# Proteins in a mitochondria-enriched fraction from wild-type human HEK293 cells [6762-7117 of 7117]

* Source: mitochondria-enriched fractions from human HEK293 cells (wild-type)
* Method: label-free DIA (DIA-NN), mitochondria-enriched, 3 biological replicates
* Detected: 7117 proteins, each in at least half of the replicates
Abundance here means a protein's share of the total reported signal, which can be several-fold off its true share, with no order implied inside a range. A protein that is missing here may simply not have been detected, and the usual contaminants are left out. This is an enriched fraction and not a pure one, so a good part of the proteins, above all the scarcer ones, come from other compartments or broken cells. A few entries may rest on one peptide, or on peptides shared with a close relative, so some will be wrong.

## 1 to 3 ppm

* ADCY7
* AFF4
* AHCYL2
* AHDC1
* AKAP7
* AKT2
* ANKRD12
* ANKRD33B
* AP4S1
* AP5S1
* ARHGAP28
* ARID4A
* ARL14EP
* ATF7
* ATF7IP
* ATG2B
* ATP6V0A4
* ATP6V1G2
* BARD1
* BBS2
* BIRC5
* BLOC1S2
* BMPR2
* BRIP1
* BTBD3
* BTN2A2
* CACNB3
* CAMSAP2
* CAPN15
* CASC3
* CASKIN1
* CASP9
* CCDC18
* CCDC86
* CCNL2
* CDCA2
* CDR2L
* CDV3
* CEP85
* CLK4
* CNBP
* CNOT7
* CNTLN
* COL4A1
* COP1
* COPS7B
* CRMP1
* CSTPP1
* CTU1
* DCAF4
* DDI2
* DENND4A
* DLGAP4
* DMXL2
* DOK1
* DPH7
* DZIP1L
* E2F3
* EEF2K
* ELF1
* ELOF1
* EPDR1
* ERCC4
* ERGIC2
* EXOSC7
* FANCF
* FBXL18
* FER
* FLCN
* FOXJ3
* FSD2
* GAB1
* GARRE1
* GCNT1
* GFER
* GGA3
* GJC1
* GLTP
* GMPR
* GON7
* GXYLT2
* HAPLN3
* HEATR5B
* HLA-H
* HOMER3
* HOXA5
* HSPA4
* HYI
* HYPK
* IFNGR1
* IFRD1
* IFT22
* IFT56
* IFT70B
* IGFBP2
* IKBKB
* IL31RA
* INPP5E
* INTS14
* ITGB3
* ITSN1
* JADE3
* JAM2
* KCNAB2
* KCNQ5
* KCTD2
* KDM4A
* KHNYN
* KIAA1586
* KIF18A
* KIF5C
* KLHL42
* KXD1
* LDHAL6B
* LIX1L
* LPAR1
* MAEA
* MAGI1
* MAP2K6
* MAP3K6
* MCC
* MCL1
* MED10
* MED19
* MIDEAS
* MREG
* MSANTD4
* MUS81
* MZT2A
* N4BP1
* N4BP2
* NCOA2
* NEBL
* NEK4
* NFATC3
* NIPA1
* NPDC1
* NPM3
* NR2C2AP
* NRBP2
* NUB1
* NXN
* PACSIN1
* PAN2
* PAPOLG
* PBX1
* PCDH20
* PCDHGB2
* PCIF1
* PDE9A
* PIK3CA
* PIKFYVE
* PKD1
* PLEKHA1
* PLEKHF1
* PLEKHG1
* PLEKHM1
* PLIN2
* POLD4
* PPP1R35
* PRKAB2
* PRKAR2B
* PRKD1
* PROSER1
* PRR36
* PSEN2
* PTGR1
* RAB1A
* RAD51AP1
* RAPGEF6
* RAPH1
* RCHY1
* RDH12
* REEP6
* REL
* RELT
* REPIN1
* REXO1
* RGS12
* RILPL1
* RIPK2
* RLF
* RNF19A
* RNF19B
* RRN3
* RTL6
* RTTN
* SAMD11
* SCRN3
* SDCCAG8
* SELENOT
* SEMA4D
* SENP2
* SENP6
* SEPTIN3
* SESTD1
* SETD2
* SFMBT2
* SIKE1
* SIX5
* SLC2A12
* SLC35E4
* SLC45A1
* SLC4A8
* SMARCD3
* SMIM40
* SMUG1
* SNAP25
* SNAPC2
* SNCG
* SPAG5
* SPTY2D1
* SSTR5
* ST3GAL1
* STAT6
* SYT3
* SYTL4
* SZT2
* TACC2
* TAOK3
* TARBP1
* TBC1D2B
* TCP11L1
* TCTN2
* TEDC1
* TET3
* TFDP2
* THYN1
* TIPIN
* TMEM132A
* TMEM141
* TMEM44
* TMEM98
* TNFAIP2
* TNFRSF12A
* TPPP3
* TRIM45
* TTC3
* TTK
* TUB
* UBR1
* UPF3A
* UPRT
* USP1
* VAMP1
* WDFY2
* WDHD1
* WDR45
* WDR73
* WDR89
* WEE1
* WRAP53
* ZFAND3
* ZFP62
* ZMAT3
* ZMIZ2
* ZNF16
* ZNF185
* ZNF324
* ZNF335
* ZNF337
* ZNF384
* ZNF513
* ZNF592
* ZNF668
* ZNF740
* ZNF816
* ZNHIT6
* ZPR1
* ZRSR2
* ZZEF1

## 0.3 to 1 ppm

* ABHD14A
* ABLIM2
* ADAM19
* AJUBA
* AKT1
* ASAP2
* C9orf78
* CCSAP
* CDH13
* CFAP410
* CHRAC1
* CLASRP
* CNOT6
* COPS8
* CRTC2
* CRYAB
* DENND6A
* DOP1A
* DUS2
* EDARADD
* ELOC
* EVC
* EYA2
* FBF1
* FHIP1B
* FNBP1L
* FRRS1
* GALT
* HMCN1
* HMGN2
* HS1BP3
* JAGN1
* JOSD1
* KCTD9
* KDM3A
* KIAA1958
* KLHL26
* KYAT1
* LCMT2
* LIMD1
* LIN9
* LPP
* LRRC75A
* LYPLA2
* MADD
* MAP2K5
* MAPRE2
* MCTS1
* NET1
* NOCT
* NT5C3B
* OBI1
* PAPLN
* PAX7
* PDLIM3
* PELI3
* PHF21A
* PHPT1
* PPM1K
* PPP4R3B
* RBL1
* RBX1
* RC3H1
* RTKN2
* SHANK2
* SKA3
* SNAP91
* SPIN1
* SPRY1
* SSH2
* STAT5B
* STRADB
* TANC1
* TBC1D7
* TERF2IP
* TTC39C
* TUBGCP5
* UBR2
* ZBTB47
* ZDHHC8
* ZFP37
* ZNF316
* ZNF516
* ZNF623

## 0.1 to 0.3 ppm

* EXO1